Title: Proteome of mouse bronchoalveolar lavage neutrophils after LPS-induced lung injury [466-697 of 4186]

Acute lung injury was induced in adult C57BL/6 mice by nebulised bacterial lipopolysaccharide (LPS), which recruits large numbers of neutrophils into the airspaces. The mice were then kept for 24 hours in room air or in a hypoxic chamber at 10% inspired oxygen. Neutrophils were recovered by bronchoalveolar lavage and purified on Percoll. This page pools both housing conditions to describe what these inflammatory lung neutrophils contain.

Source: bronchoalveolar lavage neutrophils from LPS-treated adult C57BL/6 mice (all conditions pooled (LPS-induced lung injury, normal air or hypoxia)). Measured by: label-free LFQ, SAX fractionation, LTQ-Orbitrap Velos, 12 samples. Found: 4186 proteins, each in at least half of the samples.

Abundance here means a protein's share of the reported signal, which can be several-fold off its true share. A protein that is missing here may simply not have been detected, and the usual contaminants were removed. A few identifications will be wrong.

Chitinase-3-like protein 1 (Chi3l1) [Q61362]: 220 ppm; Phosphatidylethanolamine-binding protein 1 (Pebp1) [P70296]: 220 ppm; Vesicle-associated membrane protein 3 (Vamp3) [P63024]: 220 ppm; Alpha-soluble NSF attachment protein (Napa) [Q9DB05]: 220 ppm; Polyadenylate-binding protein 1 (Pabpc1) [P29341]: 220 ppm; 116 kDa U5 small nuclear ribonucleoprotein component (Eftud2) [O08810]: 220 ppm; Integrin alpha-L (Itgal) [P24063]: 220 ppm; Importin-5 (Ipo5) [Q8BKC5]: 220 ppm; Serine/threonine-protein phosphatase 4 regulatory subunit 3A (Ppp4r3a) [Q6P2K6]: 220 ppm; Small ribosomal subunit protein uS2 (Rpsa) [P14206]: 220 ppm; Serine protease inhibitor A3K (Serpina3k) [P07759]: 220 ppm; Poly(rC)-binding protein 2 (Pcbp2) [Q61990]: 210 ppm; Ribose-5-phosphate isomerase (Rpia) [P47968]: 210 ppm; Glia maturation factor gamma (Gmfg) [Q9ERL7]: 210 ppm; Alkyldihydroxyacetonephosphate synthase, peroxisomal (Agps) [Q8C0I1]: 210 ppm; Large ribosomal subunit protein uL23 (Rpl23a) [P62751]: 210 ppm.
AP-1 complex subunit mu-1 (Ap1m1) [P35585]: 210 ppm; 26S proteasome non-ATPase regulatory subunit 1 (Psmd1) [Q3TXS7]: 210 ppm; Nascent polypeptide-associated complex subunit alpha, muscle-specific form (Naca) [P70670]: 210 ppm; Actin nucleation-promoting factor WAS (Was) [P70315]: 210 ppm; Sodium/potassium-transporting ATPase subunit alpha-3 (Atp1a3) [Q6PIC6]: 210 ppm; Non-selective voltage-gated ion channel VDAC2 (Vdac2) [Q60930]: 210 ppm; RNA-binding protein FUS (Fus) [P56959]: 210 ppm; Proteasome subunit beta type-4 (Psmb4) [P99026]: 210 ppm; Paxillin (Pxn) [Q8VI36]: 210 ppm; Serine/threonine-protein phosphatase 2A activator (Ptpa) [P58389]: 210 ppm; Proteasome subunit beta type-3 (Psmb3) [Q9R1P1]: 210 ppm; Unconventional myosin-XVIIIa (Myo18a) [Q9JMH9]: 210 ppm; Nesprin-2 (Syne2) [Q6ZWQ0]: 210 ppm; Cytosolic 5'-nucleotidase 3A (Nt5c3a) [Q9D020]: 210 ppm; Alpha-centractin (Actr1a) [P61164]: 210 ppm; Serine/threonine-protein kinase 10 (Stk10) [O55098]: 210 ppm.
Flap endonuclease 1 (Fen1) [P39749]: 210 ppm; Glyoxalase domain-containing protein 4 (Glod4) [Q9CPV4]: 200 ppm; Small ribosomal subunit protein eS4 (Rps4x) [P62702]: 200 ppm; Adipocyte plasma membrane-associated protein (Apmap) [Q9D7N9]: 200 ppm; Major vault protein (Mvp) [Q9EQK5]: 200 ppm; Histone-binding protein RBBP4 (Rbbp4) [Q60972]: 200 ppm; Glycogenin-1 (Gyg1) [Q9R062]: 200 ppm; Rho GTPase activating protein 9 (Arhgap9) [Q8QZW8]: 200 ppm; Stomatin (Stom) [P54116]: 200 ppm; Annexin A6 (Anxa6) [P14824]: 200 ppm; Casein kinase II subunit alpha (Csnk2a1) [Q60737]: 200 ppm; UMP-CMP kinase (Cmpk1) [Q9DBP5]: 200 ppm; Myristoylated alanine-rich C-kinase substrate (Marcks) [P26645]: 200 ppm; Small nuclear ribonucleoprotein Sm D2 (Snrpd2) [P62317]: 200 ppm; Platelet-activating factor acetylhydrolase IB subunit beta (Pafah1b1) [P63005]: 200 ppm; ADP-ribosylhydrolase ARH1 (Adprh) [P54923]: 200 ppm.
T-complex protein 1 subunit eta (Cct7) [P80313]: 200 ppm; Trifunctional purine biosynthetic protein adenosine-3 (Gart) [Q64737]: 200 ppm; GTP-binding protein (Ifi47) [Q61635]: 200 ppm; Scaffold protein ILK (Ilk) [O55222]: 190 ppm; Aspartate aminotransferase, cytoplasmic (Got1) [P05201]: 190 ppm; Small nuclear ribonucleoprotein Sm D3 (Snrpd3) [P62320]: 190 ppm; Guanine nucleotide-binding protein G(I)/G(S)/G(T) subunit beta-1 (Gnb1) [P62874]: 190 ppm; Arginine--tRNA ligase, cytoplasmic (Rars1) [Q9D0I9]: 190 ppm; Probable ATP-dependent RNA helicase DDX17 (Ddx17) [Q501J6]: 190 ppm; Hypoxia up-regulated protein 1 (Hyou1) [Q9JKR6]: 190 ppm; Hexokinase-2 (Hk2) [O08528]: 190 ppm; Translationally-controlled tumor protein (Tpt1) [P63028]: 190 ppm; Cathepsin Z (Ctsz) [Q9WUU7]: 190 ppm; Vacuolar protein sorting-associated protein 4B (Vps4b) [P46467]: 190 ppm; Ras-related protein Rab-21 (Rab21) [P35282]: 190 ppm; Small ribosomal subunit protein eS1 (Rps3a) [P97351]: 190 ppm.
Perilipin-3 (Plin3) [Q9DBG5]: 190 ppm; GEM-interacting protein (Gmip) [Q6PGG2]: 190 ppm; Small ribosomal subunit protein uS5 (Rps2) [P25444]: 190 ppm; Long-chain fatty acid transport protein 4 (Slc27a4) [Q91VE0]: 190 ppm; Adenylosuccinate synthetase isozyme 2 (Adss2) [P46664]: 190 ppm; Beta-hexosaminidase subunit alpha (Hexa) [P29416]: 190 ppm; RuvB-like 2 (Ruvbl2) [Q9WTM5]: 190 ppm; Tyrosine-protein kinase Lyn (Lyn) [P25911]: 190 ppm; Ras suppressor protein 1 (Rsu1) [Q01730]: 190 ppm; 26S proteasome regulatory subunit 8 (Psmc5) [P62196]: 190 ppm; Ubiquitin-like modifier-activating enzyme ATG7 (Atg7) [Q9D906]: 180 ppm; Copine-1 (Cpne1) [Q8C166]: 180 ppm; C-1-tetrahydrofolate synthase, cytoplasmic (Mthfd1) [Q922D8]: 180 ppm; Adenylate kinase 2, mitochondrial (Ak2) [Q9WTP6]: 180 ppm; Interleukin-1 (Il1rn) [Q3TBV5]: 180 ppm; Cell adhesion molecule CEACAM1 (Ceacam1) [P31809]: 180 ppm.
Ubiquitin-conjugating enzyme E2 N (Ube2n) [P61089]: 180 ppm; Small ribosomal subunit protein uS11 (Rps14) [P62264]: 180 ppm; Long-chain specific acyl-CoA dehydrogenase, mitochondrial (Acadl) [P51174]: 180 ppm; Protein phosphatase 1 regulatory subunit 12A (Ppp1r12a) [Q9DBR7]: 180 ppm; Prostaglandin E synthase 3 (Ptges3) [Q9R0Q7]: 180 ppm; Lysine--tRNA ligase (Kars1) [Q99MN1]: 180 ppm; Coatomer subunit delta (Arcn1) [Q5XJY5]: 180 ppm; General vesicular transport factor p115 (Uso1) [Q9Z1Z0]: 180 ppm; Fatty acid synthase (Fasn) [P19096]: 180 ppm; Arf-GAP with coiled-coil, ANK repeat and PH domain-containing protein 1 (Acap1) [Q8K2H4]: 170 ppm; Gm20425 [E9Q035]: 170 ppm; Large ribosomal subunit protein uL1 (Rpl10a) [P53026]: 170 ppm; Proteasome adapter and scaffold protein ECM29 (Ecpas) [Q6PDI5]: 170 ppm; RuvB-like 1 (Ruvbl1) [P60122]: 170 ppm; Sister chromatid cohesion protein PDS5 homolog A (Pds5a) [Q6A026]: 170 ppm; Large ribosomal subunit protein uL18 (Rpl5) [P47962]: 170 ppm.
Torsin-1A-interacting protein 1 (Tor1aip1) [Q921T2]: 170 ppm; 26S proteasome regulatory subunit 10B (Psmc6) [P62334]: 170 ppm; 4-trimethylaminobutyraldehyde dehydrogenase (Aldh9a1) [Q9JLJ2]: 170 ppm; Asparagine--tRNA ligase, cytoplasmic (Nars1) [Q8BP47]: 170 ppm; Coatomer subunit epsilon (Cope) [O89079]: 170 ppm; Guanine nucleotide-binding protein G(i) subunit alpha-3 (Gnai3) [Q9DC51]: 170 ppm; E3 ubiquitin-protein ligase UBR4 (Ubr4) [A2AN08]: 170 ppm; Non-POU domain-containing octamer-binding protein (Nono) [Q99K48]: 170 ppm; Small ribosomal subunit protein uS7 (Rps5) [P97461]: 170 ppm; Inorganic pyrophosphatase (Ppa1) [Q9D819]: 170 ppm; Lysophosphatidylcholine acyltransferase 2 (Lpcat2) [Q8BYI6]: 170 ppm; Phosphoribosylformylglycinamidine synthase (Pfas) [Q5SUR0]: 170 ppm; 1-phosphatidylinositol 4,5-bisphosphate phosphodiesterase beta-2 (Plcb2) [A3KGF7]: 170 ppm; SWI/SNF-related matrix-associated actin-dependent regulator of chromatin subfamily A member 5 (Smarca5) [Q91ZW3]: 170 ppm; SAM and SH3 domain-containing protein 3 (Sash3) [Q8K352]: 170 ppm; CD44 antigen (Cd44) [Q3U8S1]: 170 ppm.
Small ribosomal subunit protein uS10 (Rps20) [P60867]: 170 ppm; Serine/arginine-rich splicing factor 3 (Srsf3) [P84104]: 170 ppm; 26S proteasome non-ATPase regulatory subunit 12 (Psmd12) [Q9D8W5]: 170 ppm; Serine/threonine-protein phosphatase 6 regulatory subunit 1 (Ppp6r1) [Q7TSI3]: 170 ppm; Apoptotic protease-activating factor 1 (Apaf1) [O88879]: 170 ppm; E3 ubiquitin-protein ligase CBL (Cbl) [P22682]: 170 ppm; Eukaryotic translation initiation factor 3 subunit C (Eif3c) [Q8R1B4]: 170 ppm; Apoptotic chromatin condensation inducer in the nucleus (Acin1) [Q9JIX8]: 160 ppm; Serine palmitoyltransferase 2 (Sptlc2) [P97363]: 160 ppm; L-lactate dehydrogenase B chain (Ldhb) [P16125]: 160 ppm; Protein phosphatase 3 catalytic subunit alpha (Ppp3ca) [P63328]: 160 ppm; 26S proteasome regulatory subunit 6A (Psmc3) [O88685]: 160 ppm; 6-phosphogluconolactonase (Pgls) [Q9CQ60]: 160 ppm; Protein disulfide-isomerase TMX3 (Tmx3) [Q8BXZ1]: 160 ppm; Prohibitin-2 (Phb2) [O35129]: 160 ppm; Uridine phosphorylase 1 (Upp1) [P52624]: 160 ppm.
Reticulon-4 (Rtn4) [Q99P72]: 160 ppm; Sodium/potassium-transporting ATPase subunit alpha-1 (Atp1a1) [Q8VDN2]: 160 ppm; Large ribosomal subunit protein uL11 (Rpl12) [P35979]: 160 ppm; DNA topoisomerase 2-beta (Top2b) [Q64511]: 160 ppm; AP-2 complex subunit beta (Ap2b1) [Q9DBG3]: 160 ppm; Prolyl endopeptidase (Prep) [Q9QUR6]: 160 ppm; Sarcoplasmic/endoplasmic reticulum calcium ATPase 2 (Atp2a2) [O55143]: 160 ppm; ATP-dependent 6-phosphofructokinase, platelet type (Pfkp) [Q9WUA3]: 160 ppm; Nuclear pore membrane glycoprotein 210 (Nup210) [Q9QY81]: 160 ppm; SAM domain-containing protein SAMSN-1 (Samsn1) [P57725]: 160 ppm; Large ribosomal subunit protein uL4 (Rpl4) [Q9D8E6]: 160 ppm; Tyrosine-protein phosphatase non-receptor type substrate 1 (Sirpa) [P97797]: 160 ppm; Signal transducer and activator of transcription 5B (Stat5b) [P42232]: 160 ppm; Large ribosomal subunit protein uL30 (Rpl7) [P14148]: 160 ppm; Alpha-1-antitrypsin 1-5 (Serpina1e) [Q00898]: 160 ppm; Mitochondrial adenyl nucleotide antiporter SLC25A24 (Slc25a24) [Q8BMD8]: 160 ppm.
Chromodomain-helicase-DNA-binding protein 4 (Chd4) [Q6PDQ2]: 160 ppm; Formin-binding protein 1 (Fnbp1) [Q80TY0]: 160 ppm; Copine-2 (Cpne2) [P59108]: 160 ppm; Signal transducer and activator of transcription 3 (Stat3) [P42227]: 160 ppm; Probable ATP-dependent RNA helicase DDX6 (Ddx6) [P54823]: 160 ppm; Lupus La protein homolog (Ssb) [P32067]: 160 ppm; Protein kinase C beta type (Prkcb) [P68404]: 160 ppm; Reticulon-3 (Rtn3) [Q9ES97]: 160 ppm; 3-ketoacyl-CoA thiolase A, peroxisomal (Acaa1a/Acaa1b) [Q921H8]: 160 ppm; Lysosomal alpha-mannosidase (Man2b1) [O09159]: 160 ppm; ATP-dependent RNA helicase DDX3X (Ddx3x/D1Pas1) [Q62167]: 160 ppm; Gamma-adducin (Add3) [Q9QYB5]: 150 ppm; Splicing factor U2AF 65 kDa subunit (U2af2) [P26369]: 150 ppm; Ras-related protein Rab-44 (Rab44) [Q8CB87]: 150 ppm; Protein-glutamine gamma-glutamyltransferase 2 (Tgm2) [P21981]: 150 ppm; Sterile alpha motif domain-containing protein 9-like (Samd9l) [Q69Z37]: 150 ppm.
Macrophage-expressed gene 1 protein (Mpeg1) [A1L314]: 150 ppm; Ubiquitin thioesterase OTUB1 (Otub1) [Q7TQI3]: 150 ppm; Dolichyl pyrophosphate Glc1Man9GlcNAc2 alpha-1,3-glucosyltransferase (Alg8) [Q6P8H8]: 150 ppm; Large ribosomal subunit protein eL13 (Rpl13) [P47963]: 150 ppm; Extended synaptotagmin-2 (Esyt2) [Q3TZZ7]: 150 ppm; Large ribosomal subunit protein eL22 (Rpl22) [P67984]: 150 ppm; Kinesin-1 heavy chain (Kif5b) [Q61768]: 150 ppm; Aldehyde dehydrogenase family 16 member A1 (Aldh16a1) [D3Z0B9]: 150 ppm; Non-selective voltage-gated ion channel VDAC3 (Vdac3) [Q60931]: 150 ppm; 26S proteasome non-ATPase regulatory subunit 13 (Psmd13) [Q9WVJ2]: 150 ppm; Serine/threonine-protein phosphatase 2A 56 kDa regulatory subunit alpha isoform (Ppp2r5a) [Q6PD03]: 150 ppm; Septin-9 (Septin9) [Q80UG5]: 150 ppm; Rho guanine nucleotide exchange factor 6 (Arhgef6) [Q8K4I3]: 150 ppm; Apolipoprotein B receptor (Apobr) [Q8VBT6]: 150 ppm; Eukaryotic peptide chain release factor subunit 1 (Etf1) [Q8BWY3]: 150 ppm; Ras association domain-containing protein 2 (Rassf2) [Q8BMS9]: 150 ppm.
Retinol dehydrogenase 12 (Rdh12) [Q8BYK4]: 150 ppm; Supervillin (Svil) [Q8K4L3]: 150 ppm; Interferon induced protein with tetratricopeptide repeats 1B like 2 (Ifit1bl2) [Q3U687]: 150 ppm; Ras-related protein Rab-27A (Rab27a) [Q9ERI2]: 150 ppm; Aldo-keto reductase family 1 member B1 (Akr1b1) [P45376]: 150 ppm; Stefin-2 (Stfa2) [P35174]: 150 ppm; Ubiquitin carboxyl-terminal hydrolase 7 (Usp7) [Q6A4J8]: 150 ppm; Cysteine and glycine-rich protein 1 (Csrp1) [P97315]: 150 ppm; Eukaryotic translation initiation factor 3 subunit H (Eif3h) [Q91WK2]: 150 ppm; Glycerol-3-phosphate phosphatase (Pgp) [Q8CHP8]: 150 ppm; NAD kinase (Nadk) [P58058]: 150 ppm; Peptidyl-prolyl cis-trans isomerase D (Ppid) [Q9CR16]: 150 ppm; Tyrosine-protein kinase Fes/Fps (Fes) [P16879]: 150 ppm; Methanethiol oxidase (Selenbp1/Selenbp2) [P17563]: 150 ppm; 26S proteasome non-ATPase regulatory subunit 6 (Psmd6) [Q99JI4]: 150 ppm; Septin-6 (Septin6) [Q9R1T4]: 150 ppm.
Large ribosomal subunit protein uL3 (Rpl3) [P27659]: 150 ppm; Coatomer subunit gamma-2 (Copg2) [Q9QXK3]: 150 ppm; NSFL1 cofactor p47 (Nsfl1c) [Q9CZ44]: 150 ppm; Hsp90 co-chaperone Cdc37 (Cdc37) [Q61081]: 150 ppm; m7GpppX diphosphatase (Dcps) [Q9DAR7]: 140 ppm; Gasdermin-D (Gsdmd) [Q9D8T2]: 140 ppm; RNA-splicing ligase RtcB homolog (Rtcb) [Q99LF4]: 140 ppm; Tripeptidyl-peptidase 2 (Tpp2) [Q64514]: 140 ppm; PML-RARA-regulated adapter molecule 1 (Pram1) [Q6BCL1]: 140 ppm; Leukocyte surface antigen CD47 (Cd47) [Q61735]: 140 ppm; Calpastatin (Cast) [P51125]: 140 ppm; MAP kinase-activated protein kinase 2 (Mapkapk2) [P49138]: 140 ppm; E3 SUMO-protein ligase RanBP2 (Ranbp2) [Q9ERU9]: 140 ppm; Striatin (Strn) [O55106]: 140 ppm; Vesicular integral-membrane protein VIP36 (Lman2) [Q9DBH5]: 140 ppm; Prenylcysteine oxidase 1 (Pcyox1) [Q9CQF9]: 140 ppm.
Histone deacetylase 1 (Hdac1) [O09106]: 140 ppm; Regulator of chromosome condensation (Rcc1) [Q8VE37]: 140 ppm; Small ribosomal subunit protein eS19 (Rps19) [Q9CZX8]: 140 ppm; Large ribosomal subunit protein eL6 (Rpl6) [P47911]: 140 ppm; Toll-like receptor 2 (Tlr2) [Q9QUN7]: 140 ppm; Septin-7 (Septin7) [O55131]: 140 ppm; Calponin-2 (Cnn2) [Q08093]: 140 ppm; Beta-glucuronidase (Gusb) [P12265]: 140 ppm; Interferon-induced transmembrane protein 2 (Ifitm2) [Q99J93]: 140 ppm; Small nuclear ribonucleoprotein Sm D1 (Snrpd1) [P62315]: 140 ppm; Serine/threonine-protein kinase D2 (Prkd2) [Q8BZ03]: 140 ppm; Apoptosis inhibitor 5 (Api5) [O35841]: 140 ppm; Stress-70 protein, mitochondrial (Hspa9) [P38647]: 140 ppm; Large ribosomal subunit protein eL8 (Rpl7a) [P12970]: 140 ppm; 3-ketoacyl-CoA thiolase, mitochondrial (Acaa2) [Q8BWT1]: 140 ppm; High mobility group protein B3 (Hmgb3) [O54879]: 140 ppm.
Endoplasmic reticulum resident protein 44 (Erp44) [Q9D1Q6]: 140 ppm; Cytoplasmic dynein 1 light intermediate chain 1 (Dync1li1) [Q8R1Q8]: 140 ppm; Bleomycin hydrolase (Blmh) [Q8R016]: 140 ppm; Ubiquitin carboxyl-terminal hydrolase 9X (Usp9x) [P70398]: 140 ppm; Transportin-1 (Tnpo1) [Q8BFY9]: 130 ppm; UDP-glucuronosyltransferase 1A7 (Ugt1a7) [Q6ZQM8]: 130 ppm; Electron transfer flavoprotein subunit alpha, mitochondrial (Etfa) [Q99LC5]: 130 ppm; Large ribosomal subunit protein uL16 (Rpl10/Rpl10l) [Q6ZWV3]: 130 ppm.